Title: Chlorocebus sabaeus ITGB1 – Integrin beta

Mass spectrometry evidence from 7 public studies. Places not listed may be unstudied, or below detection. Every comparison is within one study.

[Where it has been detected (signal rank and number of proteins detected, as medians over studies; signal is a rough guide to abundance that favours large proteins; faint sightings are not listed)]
  COS-7 cells; #290 of 7900 (1 study)
  Vero E6 cells (Chlorocebus sabaeus with Severe acute respiratory syndrome coronavirus 2); #180 of 2900 (6 studies, 110 to 390)
  Vero E6 cells; #390 of 5100 (2 studies, 350 to 430)